== Proteome of hippocampus from wild sable shearwater chicks (Ardenna carneipes) (1 to 233 of 4671) ==

Hippocampal tissue was taken from euthanized, free-living sable shearwater chicks under 90 days old that had swallowed differing amounts of plastic, and the low- and high-plastic birds are combined here. Proteins were identified against the protein database of the northern fulmar, a related procellariiform seabird. Many entries are therefore named from fulmar gene models, often as partial or hypothetical proteins.

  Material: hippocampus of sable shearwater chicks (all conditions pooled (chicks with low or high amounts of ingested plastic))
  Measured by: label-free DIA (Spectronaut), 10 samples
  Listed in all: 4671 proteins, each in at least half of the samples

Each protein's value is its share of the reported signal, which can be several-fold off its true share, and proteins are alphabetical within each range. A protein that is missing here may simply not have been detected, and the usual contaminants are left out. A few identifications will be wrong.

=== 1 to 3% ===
Id	Protein
KFV89974.1	Tubulin beta-7 chain, partial
KFV98575.1	Glyceraldehyde-3-phosphate dehydrogenase, partial
KFW09365.1	Dihydropyrimidinase-related protein 2, partial
KFW10323.1	Actin, cytoplasmic 1, partial
KFW10335.1	ADP/ATP translocase 2, partial
XP_009579784.1	tubulin alpha-5 chain
XP_009581082.1	heat shock cognate 71 kDa protein isoform X1

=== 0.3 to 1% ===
Id	Protein
KFV88988.1	Histone H2B 5
KFV89440.1	hypothetical protein N327_01342, partial
KFV90713.1	Histone H3.3, partial
KFV90775.1	Triosephosphate isomerase, partial
KFV94368.1	Cytochrome c, partial
KFV95016.1	hypothetical protein N327_03379, partial
KFV98186.1	Sodium/potassium-transporting ATPase subunit alpha-1, partial
KFV98688.1	Histone H2A.Z, partial
KFW00093.1	Thy-1 membrane glycoprotein
KFW00430.1	14-3-3 protein zeta, partial
KFW00894.1	Destrin, partial
KFW03379.1	Alpha-enolase
KFW04036.1	Pyruvate kinase PKM, partial
KFW04819.1	hypothetical protein N327_08991, partial
KFW04878.1	Dihydropyrimidinase-related protein 1, partial
KFW06200.1	14-3-3 protein beta/alpha, partial
KFW07124.1	Elongation factor 1-alpha 1
KFW07206.1	hypothetical protein N327_08199, partial
KFW09152.1	Heat shock protein HSP 90-alpha
KFW09535.1	Guanine nucleotide-binding protein G(o) subunit alpha, partial
XP_009570481.1	voltage-dependent anion-selective channel protein 2 isoform X2
XP_009571365.1	creatine kinase B-type isoform X2
XP_009571597.1	excitatory amino acid transporter 2
XP_009572594.1	sodium/potassium-transporting ATPase subunit beta-1, partial
XP_009572851.1	voltage-dependent anion-selective channel protein 3 isoform X2
XP_009573836.1	LOW QUALITY PROTEIN: dynamin-1
XP_009575815.1	LOW QUALITY PROTEIN: phosphoglycerate kinase-like, partial
XP_009576939.1	myelin basic protein isoform X2
XP_009578221.1	calcium/calmodulin-dependent protein kinase type II subunit alpha, partial
XP_009578445.1	malate dehydrogenase, cytoplasmic, partial
XP_009579103.1	fructose-bisphosphate aldolase C, partial
XP_009579110.1	ATP synthase subunit beta, mitochondrial, partial
XP_009579882.1	tubulin beta-6 chain
XP_009580169.1	histone H4 type VIII
XP_009582917.1	tubulin alpha-4 chain-like
XP_009583279.1	microtubule-associated protein tau-like, partial
XP_009583373.1	LOW QUALITY PROTEIN: histone H4-like
XP_009584626.1	L-lactate dehydrogenase B chain, partial
XP_009585071.1	ATP synthase subunit gamma, mitochondrial isoform X1
XP_009585319.1	syntaxin-binding protein 1, partial

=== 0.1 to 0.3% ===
Id	Protein name
KFV89059.1	Serine/threonine-protein phosphatase 2B catalytic subunit beta isoform, partial
KFV89075.1	Ubiquitin-40S ribosomal protein S27a, partial
KFV89147.1	hypothetical protein N327_04028
KFV89186.1	hypothetical protein N327_09626, partial
KFV89399.1	ADP/ATP translocase 3, partial
KFV89517.1	Vesicle-fusing ATPase, partial
KFV90207.1	Serine/threonine-protein kinase DCLK1, partial
KFV90237.1	Clathrin heavy chain 1, partial
KFV90242.1	Sodium/potassium-transporting ATPase subunit beta-3, partial
KFV90283.1	Aldose reductase, partial
KFV90378.1	Guanine nucleotide-binding protein subunit beta-4
KFV90726.1	Synaptotagmin-1, partial
KFV91158.1	Neurofilament medium polypeptide, partial
KFV91276.1	Sodium/potassium-transporting ATPase subunit alpha-3, partial
KFV91797.1	Nucleoside diphosphate kinase, partial
KFV91862.1	Ras-related protein Rab-7a
KFV92452.1	hypothetical protein N327_11179, partial
KFV92956.1	Elongation factor 1-alpha 2, partial
KFV93135.1	Septin-6, partial
KFV93225.1	Glucose-6-phosphate isomerase, partial
KFV93791.1	hypothetical protein N327_07862, partial
KFV93947.1	Ras-related C3 botulinum toxin substrate 1, partial
KFV94361.1	Vesicle-associated membrane protein 3, partial
KFV94366.1	Voltage-dependent anion-selective channel protein 1, partial
KFV94569.1	Nucleoside diphosphate kinase, partial
KFV94597.1	hypothetical protein N327_02245
KFV94857.1	Gamma-enolase, partial
KFV95317.1	Isocitrate dehydrogenase
KFV95466.1	Peroxiredoxin-1, partial
KFV95661.1	hypothetical protein N327_00168, partial
KFV95719.1	Ras-related protein Rab-8B, partial
KFV96183.1	40S ribosomal protein S25, partial
KFV97174.1	Heat shock 70 kDa protein 12A, partial
KFV97259.1	hypothetical protein N327_04853, partial
KFV97298.1	Catenin alpha-1, partial
KFV98502.1	Synaptotagmin-2, partial
KFV98544.1	40S ribosomal protein S3, partial
KFV98639.1	Microtubule-associated proteins 1A/1B light chain 3A, partial
KFV99100.1	Excitatory amino acid transporter 1, partial
KFW00205.1	Clathrin heavy chain 1, partial
KFW00730.1	Gamma-glutamylaminecyclotransferase, partial
KFW01368.1	V-type proton ATPase subunit G 1, partial
KFW01486.1	Ras-related protein Rab-1A, partial
KFW01583.1	Microtubule-associated protein 1B, partial
KFW02337.1	Excitatory amino acid transporter 4, partial
KFW03615.1	Glutamine synthetase
KFW05245.1	Septin-11
KFW05475.1	V-type proton ATPase subunit B, brain isoform, partial
KFW06094.1	Protein disulfide-isomerase A3, partial
KFW06227.1	Phosphoglycerate mutase 1, partial
KFW06321.1	hypothetical protein N327_06505, partial
KFW06829.1	hypothetical protein N327_10421, partial
KFW07723.1	Annexin A5, partial
KFW08806.1	Elongation factor 2, partial
KFW09115.1	Aspartate aminotransferase, cytoplasmic, partial
KFW09233.1	hypothetical protein N327_08272, partial
KFW09607.1	Protein NipSnap 2, partial
KFW09980.1	V-type proton ATPase subunit E 1, partial
KFW10300.1	Contactin-1, partial
KFW10936.1	Rab GDP dissociation inhibitor beta, partial
KFW11023.1	Amphiphysin, partial
KFW11607.1	Peptidyl-prolyl cis-trans isomerase A, partial
KFW12050.1	CDGSH iron-sulfur domain-containing protein 1, partial
KFW12228.1	Guanine nucleotide-binding protein G(olf) subunit alpha, partial
KFW12524.1	Ras-related protein Rab-3B
QOD97289.1	cytochrome c oxidase subunit II (mitochondrion)
XP_009570551.1	LOW QUALITY PROTEIN: microtubule-associated protein 1A-like
XP_009570986.1	calcium/calmodulin-dependent protein kinase type II subunit alpha-like
XP_009571364.1	creatine kinase B-type isoform X1
XP_009571812.1	vesicle-fusing ATPase-like
XP_009572413.1	acetyl-CoA acetyltransferase, mitochondrial-like, partial
XP_009573532.1	neural cell adhesion molecule 1
XP_009574137.1	elongation factor 1-alpha 2-like, partial
XP_009574266.1	putative adenosylhomocysteinase 2
XP_009574447.1	heterogeneous nuclear ribonucleoproteins A2/B1, partial
XP_009574518.1	endophilin-A2 isoform X2
XP_009574630.1	calmodulin-alpha-like, partial
XP_009574811.1	neuronal membrane glycoprotein M6-a
XP_009575350.1	neuronal migration protein doublecortin, partial
XP_009576199.1	hexokinase-1
XP_009576443.1	synaptotagmin-1-like
XP_009576547.1	14-3-3 protein gamma
XP_009576787.1	clathrin coat assembly protein AP180, partial
XP_009577214.1	2',3'-cyclic-nucleotide 3'-phosphodiesterase
XP_009577248.1	AP-2 complex subunit mu isoform X2
XP_009577312.1	succinyl-CoA:3-ketoacid coenzyme A transferase 1, mitochondrial-like, partial
XP_009577406.1	spectrin beta chain, non-erythrocytic 1-like
XP_009577407.1	spectrin beta chain, non-erythrocytic 1
XP_009577494.1	plasma membrane calcium-transporting ATPase 1 isoform X6
XP_009577575.1	major prion protein homolog, partial
XP_009577604.1	LOW QUALITY PROTEIN: phosphatidylethanolamine-binding protein 1-like, partial
XP_009577606.1	creatine kinase U-type, mitochondrial, partial
XP_009577678.1	ankyrin-2-like, partial
XP_009577679.1	myelin proteolipid protein isoform X1
XP_009578760.1	aconitate hydratase, mitochondrial-like
XP_009578891.1	spectrin alpha chain, non-erythrocytic 1 isoform X3
XP_009580016.1	guanine nucleotide-binding protein G(I)/G(S)/G(T) subunit beta-1
XP_009580019.1	tubulin beta chain isoform X1
XP_009580077.1	alpha-synuclein, partial
XP_009580613.1	tubulin alpha-8 chain
XP_009580978.1	V-type proton ATPase 116 kDa subunit a isoform 1
XP_009581176.1	vimentin, partial
XP_009581252.1	transforming protein RhoA
XP_009582050.1	cytochrome c oxidase subunit 6C
XP_009582523.1	L-lactate dehydrogenase A chain isoform X1
XP_009582689.1	ADP-ribosylation factor 1
XP_009583036.1	sideroflexin-1
XP_009583045.1	adenylate kinase isoenzyme 1, partial
XP_009583717.1	band 4.1-like protein 3, partial
XP_009583756.1	mitochondrial glutamate carrier 1
XP_009583888.1	plasma membrane calcium-transporting ATPase 1-like, partial
XP_009584147.1	1-phosphatidylinositol 4,5-bisphosphate phosphodiesterase beta-1-like, partial
XP_009584275.1	microtubule-associated protein 2, partial
XP_009584346.1	glutathione S-transferase Mu 3-like, partial
XP_009584580.1	histone H1, partial
XP_009584708.1	LOW QUALITY PROTEIN: synapsin-2-like
XP_009585080.1	V-type proton ATPase catalytic subunit A-like, partial
XP_009585282.1	calcium/calmodulin-dependent protein kinase type II subunit gamma-like, partial
XP_009585654.1	septin-7-like, partial
XP_009585677.1	unconventional myosin-Ic isoform X1

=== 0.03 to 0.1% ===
Gene or accession	Protein name
KFV89518.1	hypothetical protein N327_10618, partial
KFV90941.1	Calcium/calmodulin-dependent protein kinase type II subunit gamma, partial
KFV91223.1	Endoplasmin, partial
KFV91448.1	hypothetical protein N327_08696, partial
KFV92056.1	Transketolase, partial
KFV92324.1	hypothetical protein N327_01827, partial
KFV92965.1	Ras-related protein Rab-5C
KFV93102.1	Guanine nucleotide-binding protein G(i) subunit alpha-1, partial
KFV93209.1	Guanine nucleotide-binding protein subunit alpha-11, partial
KFV93418.1	Polyubiquitin-C, partial
KFV93706.1	V-type proton ATPase catalytic subunit A, partial
KFV94110.1	hypothetical protein N327_08715, partial
KFV94572.1	hypothetical protein N327_13314, partial
KFV95211.1	hypothetical protein N327_03132, partial
KFV95285.1	hypothetical protein N327_09221
KFV95380.1	Alpha-adducin, partial
KFV96405.1	Vesicular glutamate transporter 2, partial
KFV96917.1	60S ribosomal protein L22, partial
KFV99096.1	Ras-related protein Rap-1b
KFW00016.1	Calcium-binding mitochondrial carrier protein Aralar2, partial
KFW01204.1	Exocyst complex component 5, partial
KFW02045.1	hypothetical protein N327_00663, partial
KFW02099.1	Amine oxidase
KFW02347.1	Heat shock cognate protein HSP 90-beta
KFW03063.1	WD repeat-containing protein 1, partial
KFW03634.1	Actin, aortic smooth muscle
KFW04516.1	1-phosphatidylinositol 4,5-bisphosphate phosphodiesterase beta-1, partial
KFW05662.1	Radixin, partial
KFW06543.1	Anoctamin-10, partial
KFW06762.1	hypothetical protein N327_07985, partial
KFW06803.1	V-type proton ATPase subunit D, partial
KFW07156.1	Coronin-1C, partial
KFW07447.1	NADH-cytochrome b5 reductase 3, partial
KFW08265.1	Heat shock 70 kDa protein 4L, partial
KFW09781.1	40S ribosomal protein S14
KFW10501.1	Glucose 1,6-bisphosphate synthase, partial
KFW11179.1	hypothetical protein N327_08075, partial
XP_009572244.1	cytosolic acyl coenzyme A thioester hydrolase
XP_009572452.1	glycogen phosphorylase, brain form, partial
XP_009572546.1	dual specificity mitogen-activated protein kinase kinase 2, partial
XP_009572836.1	dihydropyrimidinase-related protein 3-like
XP_009573815.1	tropomodulin-2 isoform X1
XP_009574133.1	isocitrate dehydrogenase
XP_009574767.1	glycerol-3-phosphate dehydrogenase
XP_009575330.1	ras-related protein Rab-6A isoform X1
XP_009575443.1	V-type proton ATPase subunit H, partial
XP_009575461.1	LOW QUALITY PROTEIN: unconventional myosin-Va, partial
XP_009575858.1	syntaxin-1B-like, partial
XP_009576597.1	transitional endoplasmic reticulum ATPase, partial
XP_009577212.1	GTP-binding nuclear protein Ran
XP_009578561.1	stress-70 protein, mitochondrial
XP_009578960.1	EH domain-containing protein 3
XP_009579391.1	serine/threonine-protein phosphatase 2B catalytic subunit gamma isoform, partial
XP_009580006.1	LOW QUALITY PROTEIN: sarcoplasmic/endoplasmic reticulum calcium ATPase 2-like
XP_009580560.1	LOW QUALITY PROTEIN: ATP-dependent 6-phosphofructokinase, platelet type
XP_009580661.1	synaptosomal-associated protein 25 isoform X1
XP_009581037.1	dynamin-1-like protein
XP_009581707.1	AP-2 complex subunit beta
XP_009582026.1	4-aminobutyrate aminotransferase, mitochondrial-like, partial
XP_009583379.1	adenylyl cyclase-associated protein 1
XP_009583576.1	heterogeneous nuclear ribonucleoprotein Q isoform X1
XP_009585255.1	neuronal membrane glycoprotein M6-b isoform X1
XP_009585364.1	septin-5
XP_009585675.1	14-3-3 protein epsilon isoform X1
XP_009585925.1	LOW QUALITY PROTEIN: calnexin-like
XP_009586388.1	T-complex protein 1 subunit delta, partial

Cytoskeletal proteins lead the list, including actin, several tubulins, dihydropyrimidinase-related proteins and a tau-like protein. Neuronal and glial markers such as CaMKII, syntaxin-binding protein 1, dynamin-1, myelin basic protein and the glutamate transporter EAAT2 are also prominent. Values are each protein's share of the total measured signal, not absolute amounts.